Title: Protein content of barley root-tip homogenate used for chromosome sorting (1 to 482 of 3863)

Root tips of barley cultivar Morex were homogenised to release mitotic chromosomes for flow-cytometric sorting. This profile is the original homogenate before sorting, which serves as the unenriched reference for the sorted chromosome fraction. Proteins were digested with trypsin, pre-fractionated on a reversed-phase microgradient device and identified by tandem mass spectrometry, with spectral counts as a rough measure of abundance.

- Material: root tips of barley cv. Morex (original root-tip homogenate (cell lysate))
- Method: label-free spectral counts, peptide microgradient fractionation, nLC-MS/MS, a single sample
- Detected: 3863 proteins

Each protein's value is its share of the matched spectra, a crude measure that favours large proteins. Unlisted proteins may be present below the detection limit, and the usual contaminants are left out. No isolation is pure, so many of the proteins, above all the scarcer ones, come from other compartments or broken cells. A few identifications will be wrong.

- LOC123453181 (Tr-type G domain-containing protein); 0.46%
- LOC123448935 (Elongation factor 1-alpha); 0.43%
- A0A287SHN4 (Elongation factor 1-alpha); 0.43%
- A0A287SHU0 (Elongation factor 1-alpha); 0.43%
- A0A287SHN6 (Elongation factor 1-alpha); 0.43%
- A0A287P7E4 (Elongation factor 1-alpha); 0.42%
- A0A287SV80 (Uncharacterized protein); 0.33%
- A0A287SV27 (Uncharacterized protein); 0.33%
- A0A287SV83 (Uncharacterized protein); 0.33%
- A0A287SV75 (Uncharacterized protein); 0.33%
- A0A287SV78 (Uncharacterized protein); 0.33%
- A0A287RR43 (HATPase_c domain-containing protein); 0.32%
- A0A287RRB7 (HATPase_c domain-containing protein); 0.32%
- A0A287Q728 (Uncharacterized protein); 0.31%
- A0A287Q706 (Uncharacterized protein); 0.31%
- A0A287Q710 (Enolase_C domain-containing protein); 0.29%
- M0X5Z1 (Uncharacterized protein); 0.29%
- M0X5Z0 (Uncharacterized protein); 0.29%
- A0A287TJ51 (Uncharacterized protein); 0.29%
- LOC123406314 (Glyceraldehyde-3-phosphate dehydrogenase); 0.29%
- A0A287U7R7 (Glyceraldehyde-3-phosphate dehydrogenase); 0.29%
- A0A287U800 (Gp_dh_N domain-containing protein); 0.29%
- A0A287U7Z5 (Glyceraldehyde-3-phosphate dehydrogenase); 0.29%
- LOC123424589 (Elongation factor 1-alpha); 0.27%
- A0A287H4Q8 (Elongation factor 1-alpha); 0.27%
- LOC123395310 (Predicted protein); 0.24%
- M0WQY8 (Uncharacterized protein); 0.24%
- A0A287GNX0 (Histone H4); 0.23%
- A0A287GFF0 (Histone H4); 0.23%
- A0A287PBT3 (Histone H4); 0.23%
- F2DVU2 (60S ribosomal protein L13); 0.23%
- A0A287WRG3 (60S ribosomal protein L13); 0.22%
- A0A287SS50 (Uncharacterized protein); 0.22%
- A0A287JES9 (Adenosylhomocysteinase); 0.21%
- A0A287JEF8 (Adenosylhomocysteinase); 0.21%
- A0A287F6T5 (Uncharacterized protein); 0.21%
- A0A287F6U7 (Uncharacterized protein); 0.21%
- A0A287F6R3 (Uncharacterized protein); 0.21%
- A0A287F6S1 (Uncharacterized protein); 0.21%
- A0A287GJ58 (ATP synthase subunit beta); 0.2%
- LOC123406099 (S-adenosylmethionine synthase); 0.2%
- LOC123406276 (S-adenosylmethionine synthase); 0.2%
- A0A287UEZ3 (S-adenosylmethionine synthase); 0.2%
- M0W8S8 (Uncharacterized protein); 0.2%
- M0ZAM5 (S-adenosylmethionine synthase); 0.2%
- A0A287PL95 (Uncharacterized protein); 0.2%
- LOC123405946 (S-adenosylmethionine synthase); 0.2%
- A0A287M388 (Uncharacterized protein); 0.19%
- A0A287JHF7 (D-3-phosphoglycerate dehydrogenase); 0.19%
- A0A287VYW6 (Sucrose synthase); 0.19%
- LOC123412063 (Sucrose synthase); 0.19%
- A0A287M5E2 (Fructose-bisphosphate aldolase); 0.18%
- A0A287PSE3 (Uncharacterized protein); 0.18%
- A0A287PSF7 (Uncharacterized protein); 0.18%
- A0A287H8R8 (Uncharacterized protein); 0.17%
- A0A287EGU1 (Uncharacterized protein); 0.17%
- LOC123430406 (Predicted protein); 0.17%
- A0A287EGT4 (Uncharacterized protein); 0.17%
- LOC123444135 (ATP synthase subunit beta); 0.17%
- M0XQ24 (Uncharacterized protein); 0.17%
- A0A287N3H8 (Uncharacterized protein); 0.17%
- A0A287TTB0 (Phosphoglycerate kinase); 0.17%
- A0A287PSC1 (Uncharacterized protein); 0.17%
- A0A287VK83 (Uncharacterized protein); 0.16%
- A0A287VKA5 (Uncharacterized protein); 0.16%
- LOC123409930 (phosphopyruvate hydratase); 0.16%
- A0A287PQV9 (Ribos_L4_asso_C domain-containing protein); 0.16%
- F2EC14 (Predicted protein); 0.16%
- A0A287M5E0 (Fructose-bisphosphate aldolase); 0.16%
- A0A287T2T8 (Uncharacterized protein); 0.15%
- LOC123395235 (Predicted protein); 0.15%
- A0A287RUX0 (Ribosomal_L7Ae domain-containing protein); 0.15%
- A0A287SLM8 (Ribos_L4_asso_C domain-containing protein); 0.15%
- A0A287EVH7 (40S ribosomal protein S4); 0.14%
- M0XW49 (S4 RNA-binding domain-containing protein); 0.14%
- A0A287EVG1 (40S ribosomal protein S4); 0.14%
- F2DIR3 (40S ribosomal protein S4); 0.14%
- A0A287UP01 (Glutamine synthetase); 0.14%
- A0A287N407 (Uncharacterized protein); 0.14%
- A0A287N409 (Uncharacterized protein); 0.14%
- LOC123447531 (Predicted protein); 0.14%
- A0A287P6W2 (PEROXIDASE_4 domain-containing protein); 0.14%
- A0A287P7Q0 (PEROXIDASE_4 domain-containing protein); 0.14%
- A0A287P6G9 (PEROXIDASE_4 domain-containing protein); 0.14%
- A0A287FX82 (Uncharacterized protein); 0.14%
- M0UL82 (Uncharacterized protein); 0.14%
- A0A287FX66 (Uncharacterized protein); 0.14%
- A0A287WFA2 (Uncharacterized protein); 0.14%
- A0A287WF55 (Uncharacterized protein); 0.14%
- A0A287QWS6 (Uncharacterized protein); 0.14%
- LOC123398932 (Predicted protein); 0.14%
- A0A287QWU2 (Uncharacterized protein); 0.14%
- M0UQJ6 (Uncharacterized protein); 0.14%
- A0A287FX80 (Uncharacterized protein); 0.14%
- A0A287NKB7 (Clathrin heavy chain); 0.14%
- A0A287NKB2 (Clathrin heavy chain); 0.14%
- A0A287NKA4 (Clathrin heavy chain); 0.14%
- A0A287NKC6 (Clathrin heavy chain); 0.14%
- A0A287NKN4 (Clathrin heavy chain); 0.14%
- A0A287R3U8 (Clathrin heavy chain); 0.13%
- A0A287R3A1 (Clathrin heavy chain); 0.13%
- A0A287S5U2 (UTP--glucose-1-phosphate uridylyltransferase); 0.13%
- LOC123444704 (phosphoglycerate mutase (2,3-diphosphoglycerate-independent)); 0.13%
- A0A287LWA8 (Uncharacterized protein); 0.13%
- A0A287LW69 (Uncharacterized protein); 0.13%
- A0A287PHL1 (Uncharacterized protein); 0.13%
- A0A287P8D6 (Uncharacterized protein); 0.13%
- A0A287WTF4 (Uncharacterized protein); 0.13%
- LOC123452148 (Lipoxygenase); 0.12%
- A0A287SAM1 (Lipoxygenase); 0.12%
- F2E1Y8 (Predicted protein); 0.12%
- A0A287SAI8 (Lipoxygenase); 0.12%
- A0A287ILH7 (Uncharacterized protein); 0.12%
- M0V861 (Predicted protein); 0.12%
- LOC123445302 (Predicted protein); 0.12%
- A0A287N0I1 (Ribonuclease); 0.12%
- A0A287NGL9 (Uncharacterized protein); 0.12%
- A0A287Q9M9 (Meth_synt_2 domain-containing protein); 0.12%
- A0A287P912 (Histone H2A); 0.12%
- A0A287P7V3 (Histone H2A); 0.12%
- A0A287P7V5 (Histone H2A); 0.12%
- A0A287P891 (Histone H2A); 0.12%
- A0A287P917 (Histone H2A); 0.12%
- A0A287P7S8 (Histone H2A); 0.12%
- A0A287P7S3 (Histone H2A); 0.12%
- A0A287NWJ5 (Protein disulfide-isomerase); 0.12%
- A0A287NWD9 (Protein disulfide-isomerase); 0.12%
- A0A287VWE5 (Histone H2A); 0.11%
- A0A287VWP0 (Histone H2A); 0.11%
- A0A287E5S2 (ATP synthase subunit alpha); 0.11%
- atp1 (ATP synthase subunit alpha); 0.11%
- A0A287WJX9 (Ribosomal_L7Ae domain-containing protein); 0.11%
- M0VKS2 (Ribosomal_L7Ae domain-containing protein); 0.11%
- A0A287WJT2 (Ribosomal_L7Ae domain-containing protein); 0.11%
- LOC123411776 (Elongation factor 1-gamma 2); 0.11%
- A0A287PJU2 (40S ribosomal protein S3a); 0.11%
- LOC123399942 (phosphoenolpyruvate carboxylase); 0.11%
- LOC123424850 (Predicted protein); 0.11%
- A0A287HBW7 (EF1_GNE domain-containing protein); 0.11%
- LOC123431137 (Malate dehydrogenase); 0.11%
- A0A287K550 (Uncharacterized protein); 0.11%
- LOC123448213 (Uncharacterized protein); 0.11%
- A0A287V6Y4 (Uncharacterized protein); 0.11%
- F2EAU8 (Predicted protein); 0.11%
- A0A287KIB2 (Uncharacterized protein); 0.11%
- A0A287QV74 (Uncharacterized protein); 0.11%
- A0A287QVI3 (Uncharacterized protein); 0.11%
- LOC123399600 (Predicted protein); 0.11%
- M0WNE6 (Uncharacterized protein); 0.1%
- A0A287WMZ7 (Ribosomal protein); 0.1%
- LOC123407530 (Ribosomal protein); 0.1%
- A0A287SPG0 (S5 DRBM domain-containing protein); 0.1%
- A0A287M0F4 (Ribosomal protein); 0.1%
- A0A287M0F9 (Ribosomal protein); 0.1%
- M0Z1C9 (Ribosomal protein); 0.1%
- A0A287M0G9 (Ribosomal protein); 0.1%
- A0A287PQY8 (40S ribosomal protein SA); 0.1%
- A0A287M0I4 (Ribosomal protein); 0.1%
- A0A287PR32 (40S ribosomal protein SA); 0.1%
- A0A287LMQ0 (Uncharacterized protein); 0.1%
- LOC123444460 (Heat shock 70 kDa protein, mitochondrial); 0.1%
- A0A287M0I8 (Ribosomal protein); 0.1%
- A0A287MWN8 (Ribosomal protein); 0.1%
- A0A287MWN1 (Ribosomal protein); 0.1%
- A0A287MWP5 (Ribosomal protein); 0.1%
- A0A287MWQ1 (Ribosomal protein); 0.1%
- A0A287MWQ3 (Ribosomal protein); 0.1%
- M0X5Q3 (Uncharacterized protein); 0.1%
- A0A287MWP9 (Ribosomal protein); 0.1%
- A0A287MWN5 (Ribosomal protein); 0.1%
- A0A287XXN6 (HATPase_c domain-containing protein); 0.1%
- A0A287XY19 (HATPase_c domain-containing protein); 0.1%
- A0A287XXN2 (HATPase_c domain-containing protein); 0.1%
- A0A287XXZ5 (HATPase_c domain-containing protein); 0.1%
- A0A287XY34 (HATPase_c domain-containing protein); 0.1%
- A0A287TCL5 (Peptidyl-prolyl cis-trans isomerase); 0.099%
- A0A287TCE0 (Peptidyl-prolyl cis-trans isomerase); 0.099%
- A0A287M2L0 (S5 DRBM domain-containing protein); 0.099%
- F2D483 (40S ribosomal protein S8); 0.099%
- A0A287IA97 (40S ribosomal protein S8); 0.099%
- A0A287HID1 (S4 RNA-binding domain-containing protein); 0.097%
- LOC123403294 (26S proteasome non-ATPase regulatory subunit 2 homolog); 0.097%
- A0A2R9J7P9 (Uncharacterized protein); 0.096%
- A0A2R9J7Q3 (Uncharacterized protein); 0.096%
- LOC123449003 (UDP-glucuronate decarboxylase); 0.096%
- A0A287VIJ0 (Peroxidase); 0.095%
- LOC123452310 (UDP-glucose 6-dehydrogenase); 0.095%
- A0A287MWM4 (Uncharacterized protein); 0.095%
- A0A287F091 (Malic enzyme); 0.094%
- LOC123427242 (Malic enzyme); 0.094%
- M0VF49 (6-phosphogluconate dehydrogenase decarboxylating); 0.093%
- M0VF50 (6-phosphogluconate dehydrogenase decarboxylating); 0.093%
- A0A287WX60 (Glyceraldehyde-3-phosphate dehydrogenase); 0.092%
- A0A287P4C4 (40S ribosomal protein S7); 0.092%
- A0A287P5J6 (40S ribosomal protein S7); 0.092%
- M0W5Z0 (Uncharacterized protein); 0.092%
- A0A287WXA1 (Glyceraldehyde-3-phosphate dehydrogenase); 0.092%
- A0A287WX12 (Glyceraldehyde-3-phosphate dehydrogenase); 0.092%
- A0A287DWL7 (Uncharacterized protein); 0.091%
- A0A287JW17 (Uncharacterized protein); 0.091%
- A0A287LTY0 (Tubulin beta chain); 0.091%
- A0A287LTW9 (Tubulin beta chain); 0.091%
- A0A287LTT9 (Tubulin beta chain); 0.091%
- A0A287S948 (Ribosomal_L18_c domain-containing protein); 0.091%
- A0A287S913 (Ribosomal_L18_c domain-containing protein); 0.091%
- A0A287JWA7 (Uncharacterized protein); 0.091%
- A0A287K579 (Uncharacterized protein); 0.091%
- A0A287JW01 (Uncharacterized protein); 0.091%
- A0A287S943 (Ribosomal_L18_c domain-containing protein); 0.091%
- M0VD47 (Uncharacterized protein); 0.091%
- A0A287JW91 (Uncharacterized protein); 0.091%
- LOC123447439 (Predicted protein); 0.091%
- LOC123406953 (Vacuolar proton pump subunit B); 0.09%
- A0A287X7A0 (Vacuolar proton pump subunit B); 0.09%
- A0A287TPD0 (Tubulin beta chain); 0.09%
- tub2 (Tubulin beta chain); 0.09%
- A0A287U044 (Vacuolar proton pump subunit B); 0.089%
- LOC123424419 (Aminotran_1_2 domain-containing protein); 0.089%
- A0A287TZV3 (Vacuolar proton pump subunit B); 0.089%
- A0A287EI07 (Uncharacterized protein); 0.088%
- A0A287EI23 (Uncharacterized protein); 0.088%
- LOC123427729 (DNA helicase); 0.088%
- A0A287VTF7 (Ribonucleoside-diphosphate reductase); 0.087%
- A0A287VTH8 (Ribonucleoside-diphosphate reductase); 0.087%
- A0A287VTH3 (Ribonucleoside-diphosphate reductase); 0.087%
- A0A287N3Z1 (UDP-glucose 6-dehydrogenase); 0.087%
- LOC123447527 (UDP-glucose 6-dehydrogenase); 0.087%
- A0A287EZP5 (Uncharacterized protein); 0.087%
- LOC123427074 (Uncharacterized protein); 0.087%
- tub4 (Tubulin beta chain); 0.087%
- A0A287FZI0 (Tubulin beta chain); 0.087%
- A0A287Q0T6 (Tubulin beta chain); 0.087%
- A0A287Q1P1 (Tubulin beta chain); 0.087%
- A0A287FZH6 (Tubulin beta chain); 0.087%
- tub6 (Tubulin beta chain); 0.087%
- A0A287E965 (Tubulin beta chain); 0.087%
- A0A287FZI3 (Tubulin beta chain); 0.087%
- A0A287FZH4 (Tubulin beta chain); 0.087%
- A0A287VF44 (Uncharacterized protein); 0.085%
- M0XYI8 (Uncharacterized protein); 0.085%
- A0A287VF64 (Uncharacterized protein); 0.085%
- A0A287VF68 (Uncharacterized protein); 0.085%
- A0A287VFD1 (Uncharacterized protein); 0.085%
- A0A287VF48 (Uncharacterized protein); 0.085%
- A0A287X7T1 (Uncharacterized protein); 0.083%
- A0A287KMK0 (Uncharacterized protein); 0.082%
- A0A287EG64 (Methionine S-methyltransferase); 0.082%
- A0A287N8Y3 (Uncharacterized protein); 0.082%
- A0A287N8U8 (Uncharacterized protein); 0.082%
- A0A287EG90 (Methionine S-methyltransferase); 0.082%
- M0UX47 (Uncharacterized protein); 0.082%
- A0A287KMI5 (Uncharacterized protein); 0.082%
- A0A287MGX2 (Histone H2A); 0.081%
- A0A287RP61 (Histone H2A); 0.081%
- A0A287QLG6 (Ribosomal_L2_C domain-containing protein); 0.081%
- A0A287QLW4 (Ribosomal_L2_C domain-containing protein); 0.081%
- A0A287E0R3 (Histone H2A); 0.081%
- A0A287E0V2 (Histone H2A); 0.081%
- A0A287RP21 (Histone H2A); 0.081%
- A0A287Q7D2 (RRM domain-containing protein); 0.081%
- A0A287Q7C7 (RRM domain-containing protein); 0.081%
- A0A287Q7L7 (RRM domain-containing protein); 0.081%
- A0A287Q7C1 (RRM domain-containing protein); 0.081%
- F2DBD4 (60S acidic ribosomal protein P0); 0.081%
- A0A287Q820 (RRM domain-containing protein); 0.081%
- A0A287RNR5 (Histone H2A); 0.081%
- A0A287EG58 (Methionine S-methyltransferase); 0.08%
- A0A287JQ94 (Uncharacterized protein); 0.079%
- A0A287JQ65 (Uncharacterized protein); 0.079%
- A0A287JPW5 (Uncharacterized protein); 0.079%
- A0A287JQ07 (Uncharacterized protein); 0.079%
- LOC123444140 (Predicted protein); 0.079%
- M0URS7 (Peptidase_M24 domain-containing protein); 0.079%
- A0A287LBR8 (WD_REPEATS_REGION domain-containing protein); 0.079%
- A0A287W9X9 (Uncharacterized protein); 0.078%
- M0XTF9 (Uncharacterized protein); 0.078%
- M0YIA7 (Isocitrate dehydrogenase); 0.078%
- A0A287N7V8 (Serine hydroxymethyltransferase); 0.077%
- A0A287GM20 (Ubiquitin-like domain-containing protein); 0.077%
- A0A287N7P9 (Serine hydroxymethyltransferase); 0.077%
- A0A287N7K1 (Serine hydroxymethyltransferase); 0.077%
- A0A287T3J0 (Uncharacterized protein); 0.077%
- A0A287T3T5 (Uncharacterized protein); 0.077%
- A0A287T3K0 (Uncharacterized protein); 0.077%
- A0A287EXK4 (Ubiquitin-like domain-containing protein); 0.077%
- A0A287N7L4 (Serine hydroxymethyltransferase); 0.077%
- A0A287GM42 (Ubiquitin-like domain-containing protein); 0.077%
- A0A287MUJ8 (Uncharacterized protein); 0.077%
- M0XLC4 (PfkB domain-containing protein); 0.076%
- A0A287LMP0 (Aspartate aminotransferase); 0.075%
- LOC123449400 (Predicted protein); 0.075%
- A0A287XSA4 (Uncharacterized protein); 0.075%
- M0XFC6 (Uncharacterized protein); 0.075%
- A0A287LMK4 (Aspartate aminotransferase); 0.075%
- LOC123406363 (Aminopeptidase); 0.075%
- M0USC9 (Aspartate aminotransferase); 0.075%
- LOC123439206 (Nucleoside diphosphate kinase); 0.074%
- A0A287PDT2 (Ubiquitin-like domain-containing protein); 0.072%
- A0A287MWL8 (Ubiquitin-like domain-containing protein); 0.072%
- A0A287MWL5 (Ubiquitin-like domain-containing protein); 0.072%
- A0A287MWL7 (Ubiquitin-like domain-containing protein); 0.072%
- A0A287MWL6 (Ubiquitin-like domain-containing protein); 0.072%
- A0A287PDY0 (Ubiquitin-like domain-containing protein); 0.072%
- A0A287MWL4 (Ubiquitin-like domain-containing protein); 0.072%
- A0A287U642 (Uncharacterized protein); 0.071%
- A0A287VK33 (TRANSKETOLASE_1 domain-containing protein); 0.071%
- A0A287U6A1 (Uncharacterized protein); 0.071%
- A0A287MXK3 (Tubulin beta chain); 0.071%
- A0A287MXJ7 (Tubulin beta chain); 0.071%
- A0A287MXK7 (Tubulin beta chain); 0.071%
- A0A287U6D9 (Uncharacterized protein); 0.071%
- A0A287FAD4 (Uncharacterized protein); 0.07%
- M0X0G8 (Glycosyltransferase); 0.07%
- A0A287GP52 (Uncharacterized protein); 0.07%
- A0A287GP67 (Uncharacterized protein); 0.07%
- A0A287THA2 (Uncharacterized protein); 0.07%
- A0A287THB3 (Uncharacterized protein); 0.07%
- M0YIZ9 (Pyruvate carboxyltransferase domain-containing protein); 0.07%
- A0A287TGW6 (Uncharacterized protein); 0.07%
- A0A287H0J9 (Uncharacterized protein); 0.069%
- A0A287H0D3 (Uncharacterized protein); 0.069%
- A0A287H1L2 (Uncharacterized protein); 0.069%
- A0A287H0E1 (Uncharacterized protein); 0.069%
- A0A287H0D6 (Uncharacterized protein); 0.069%
- A0A287H0L0 (Uncharacterized protein); 0.069%
- A0A287H0H5 (Uncharacterized protein); 0.069%
- A0A287H0K7 (Uncharacterized protein); 0.069%
- A0A287H0G4 (Uncharacterized protein); 0.069%
- A0A287H0H0 (Uncharacterized protein); 0.069%
- A0A287R153 (Uncharacterized protein); 0.068%
- A0A287ESH4 (Uncharacterized protein); 0.068%
- A0A287ESJ7 (Uncharacterized protein); 0.068%
- A0A287US88 (Uncharacterized protein); 0.067%
- A0A287TCL9 (Peptidyl-prolyl cis-trans isomerase); 0.067%
- A0A287USN0 (Uncharacterized protein); 0.067%
- LOC123424819 (Superoxide dismutase); 0.067%
- A0A287HAT7 (Superoxide dismutase); 0.067%
- A0A287P0S6 (Ricin B-type lectin domain-containing protein); 0.067%
- LOC123448744 (Predicted protein); 0.067%
- LOC123448035 (UDP-glucose 6-dehydrogenase); 0.067%
- A0A287HKY8 (EF1_GNE domain-containing protein); 0.066%
- LOC123425324 (EF1_GNE domain-containing protein); 0.066%
- A0A287HKY0 (EF1_GNE domain-containing protein); 0.066%
- LOC123452183 (Predicted protein); 0.066%
- LOC123427605 (Uncharacterized protein); 0.066%
- M0WVM3 (Lipoxygenase); 0.066%
- A0A287E4A9 (DNA helicase); 0.066%
- A0A287E4A5 (DNA helicase); 0.066%
- M0XJL4 (Uncharacterized protein); 0.065%
- A0A287QUI2 (KH type-2 domain-containing protein); 0.065%
- A0A287QUE3 (KH type-2 domain-containing protein); 0.065%
- A0A287G403 (DNA helicase); 0.065%
- A0A287EJH4 (Glucose-6-phosphate isomerase); 0.064%
- A0A287WS02 (Uncharacterized protein); 0.064%
- A0A287EJI0 (Glucose-6-phosphate isomerase); 0.064%
- A0A287EJK8 (Glucose-6-phosphate isomerase); 0.064%
- M0UFT6 (Inosine-5'-monophosphate dehydrogenase); 0.064%
- LOC123445755 (Predicted protein); 0.064%
- A0A287EJJ1 (Glucose-6-phosphate isomerase); 0.064%
- A0A287WRZ3 (Uncharacterized protein); 0.064%
- A0A287H8V0 (60S ribosomal protein L18); 0.064%
- A0A287WS67 (Uncharacterized protein); 0.064%
- M0UFA2 (60S ribosomal protein L18); 0.064%
- A0A287WRZ7 (Uncharacterized protein); 0.064%
- A0A287MGS3 (MGS domain-containing protein); 0.063%
- A0A287MGQ6 (MGS domain-containing protein); 0.063%
- A0A287MGR1 (MGS domain-containing protein); 0.063%
- A0A287MGS0 (MGS domain-containing protein); 0.063%
- A0A287MGR5 (MGS domain-containing protein); 0.063%
- A0A287MGR4 (MGS domain-containing protein); 0.063%
- A0A287MGS8 (MGS domain-containing protein); 0.063%
- A0A287MGR6 (MGS domain-containing protein); 0.063%
- A0A287MGR2 (MGS domain-containing protein); 0.063%
- A0A287MGQ9 (MGS domain-containing protein); 0.063%
- A0A287KQT0 (Importin subunit alpha); 0.063%
- A0A287GFP5 (Aldedh domain-containing protein); 0.063%
- A0A287GFQ2 (Aldedh domain-containing protein); 0.063%
- A0A287KQS6 (Importin subunit alpha); 0.063%
- LOC123443379 (Importin subunit alpha); 0.063%
- A0A287GFM8 (Aldedh domain-containing protein); 0.063%
- LOC123452149 (Lipoxygenase); 0.062%
- A0A287VV58 (Ribosomal_S10 domain-containing protein); 0.062%
- A0A287SAT1 (Lipoxygenase); 0.062%
- A0A287SAQ8 (Lipoxygenase); 0.062%
- F2CSX2 (60S ribosomal protein L18a); 0.062%
- A0A287GM94 (60S ribosomal protein L18a); 0.062%
- A0A287GM74 (60S ribosomal protein L18a); 0.062%
- A0A287SAM7 (Lipoxygenase); 0.062%
- A0A287SAR3 (Lipoxygenase); 0.062%
- LOC123449378 (Predicted protein); 0.061%
- A0A287K7G2 (Ribosomal_S7 domain-containing protein); 0.061%
- A0A287K7L8 (Ribosomal_S7 domain-containing protein); 0.061%
- M0YMF1 (Tubulin alpha chain); 0.061%
- A0A287KC55 (Uncharacterized protein); 0.061%
- LOC123403853 (ADP/ATP translocase); 0.06%
- A0A287R6B4 (Polyadenylate-binding protein); 0.06%
- A0A287F2X4 (40S ribosomal protein S3a); 0.06%
- F2DFQ8 (40S ribosomal protein S3a); 0.06%
- A0A287VUP7 (40S ribosomal protein S30); 0.06%
- A0A287R691 (Polyadenylate-binding protein); 0.06%
- A0A287VU10 (40S ribosomal protein S30); 0.06%
- F2EG94 (40S ribosomal protein S7); 0.06%
- A0A287HQG7 (Succinate--CoA ligase); 0.059%
- A0A287L9L3 (60S ribosomal protein L18a); 0.059%
- M0X651 (60S ribosomal protein L18a); 0.059%
- A0A287HJI7 (Phospho-2-dehydro-3-deoxyheptonate aldolase); 0.059%
- A0A287HJE9 (Phospho-2-dehydro-3-deoxyheptonate aldolase); 0.059%
- A0A287J6P3 (Uncharacterized protein); 0.058%
- A0A287J6L1 (Uncharacterized protein); 0.058%
- A0A287PM62 (Phosphoserine aminotransferase); 0.057%
- A0A287XA16 (AAA domain-containing protein); 0.057%
- A0A287XA21 (AAA domain-containing protein); 0.057%
- A0A287XA19 (AAA domain-containing protein); 0.057%
- M0WNB1 (AAA domain-containing protein); 0.057%
- A0A287S1A7 (Uncharacterized protein); 0.056%
- A0A287S126 (Uncharacterized protein); 0.056%
- LOC123425799 (Histone H2A); 0.056%
- A0A287S181 (Uncharacterized protein); 0.056%
- A0A287TU19 (AAA domain-containing protein); 0.055%
- A0A287QRV0 (HATPase_c domain-containing protein); 0.055%
- A0A287QRQ2 (HATPase_c domain-containing protein); 0.055%
- LOC123410971 (T-complex protein 1 subunit delta); 0.055%
- A0A287W070 (T-complex protein 1 subunit delta); 0.055%
- A0A287SQZ2 (Methylenetetrahydrofolate reductase); 0.055%
- A0A287GUV4 (Cysteine synthase); 0.055%
- M0YGY9 (Cysteine synthase); 0.055%
- A0A287GUR8 (Cysteine synthase); 0.055%
- F2E598 (Predicted protein); 0.055%
- A0A287UDA4 (Uncharacterized protein); 0.055%
- A0A287X380 (Uncharacterized protein); 0.054%
- A0A287HI13 (Glycosyltransferase); 0.054%
- A0A287HI50 (Glycosyltransferase); 0.054%
- A0A287GKB5 (Uncharacterized protein); 0.054%
- A0A287LAX2 (Uncharacterized protein); 0.054%
- A0A287LAX4 (Uncharacterized protein); 0.054%
- F2D6F6 (Predicted protein); 0.054%
- PFP-ALPHA (Pyrophosphate--fructose 6-phosphate 1-phosphotransferase subunit alpha); 0.054%
- A0A287X346 (Uncharacterized protein); 0.054%
- A0A287GKB9 (Uncharacterized protein); 0.054%
- A0A287LAY1 (Uncharacterized protein); 0.054%
- A0A287GK97 (Uncharacterized protein); 0.054%
- A0A287FRB0 (Uncharacterized protein); 0.054%
- A0A287FRA8 (Uncharacterized protein); 0.054%
- A0A287X398 (Uncharacterized protein); 0.054%
- M0Y3W8 (Peroxidase); 0.054%
- A0A287X2X2 (Uncharacterized protein); 0.054%
- A0A287Q1S2 (Coatomer subunit alpha); 0.054%
- 615K1.1 (Coatomer subunit alpha); 0.054%
- A0A287RU36 (DOMON domain-containing protein); 0.053%
- LOC123449952 (Apyrase); 0.053%
- A0A287Q0J9 (Uncharacterized protein); 0.053%
- A0A287Q0I9 (Uncharacterized protein); 0.053%
- A0A287Q166 (Uncharacterized protein); 0.053%
- A0A287Q0D8 (Uncharacterized protein); 0.053%
- A0A287JT14 (Peroxidase); 0.053%
- F2CTL9 (Peroxidase); 0.053%
- M0YRL2 (Peroxidase); 0.053%
- A0A287Q0B2 (Uncharacterized protein); 0.053%
- A0A287Q0C9 (Uncharacterized protein); 0.053%
- A0A287SGV9 (Tubulin alpha chain); 0.053%
- A0A287SGV5 (Tubulin alpha chain); 0.053%
- M0XWV3 (Uncharacterized protein); 0.053%
- A0A287PHV8 (Uncharacterized protein); 0.053%
- A0A287PI60 (Uncharacterized protein); 0.053%
- A0A287SGY3 (Tubulin alpha chain); 0.053%
- A0A287SGW2 (Tubulin alpha chain); 0.053%
- A0A287SGU7 (Tubulin alpha chain); 0.053%
- tua4 (Tubulin alpha chain); 0.053%
- A0A287V720 (Aconitate hydratase); 0.053%
- A0A287V7D1 (Aconitate hydratase); 0.053%
- A0A287PU20 (Aconitate hydratase); 0.052%
- M0XNN4 (Adenylyl cyclase-associated protein); 0.052%
- A0A287N4N3 (Adenylyl cyclase-associated protein); 0.052%
- LOC123395014 (Prohibitin); 0.052%
- M0W2C4 (Uncharacterized protein); 0.052%
- A0A287N3K3 (Uncharacterized protein); 0.052%
- A0A287UIJ6 (Uncharacterized protein); 0.052%
- A0A287W9F9 (Aldedh domain-containing protein); 0.052%
- M0V315 (Uncharacterized protein); 0.052%
- A0A287N4K9 (Adenylyl cyclase-associated protein); 0.052%
- LOC123413388 (Predicted protein); 0.052%
- LOC123450729 (Aspartic proteinase); 0.051%

Elongation factor 1-alpha, an HSP90-like HATPase_c protein, the glycolytic enzymes enolase and glyceraldehyde-3-phosphate dehydrogenase, S-adenosylmethionine synthase and sucrose synthase rank highest, as expected for growing root tissue, with histone H4 also prominent. Many barley database entries are near-identical isoforms that share peptides, so several accessions often carry the same value.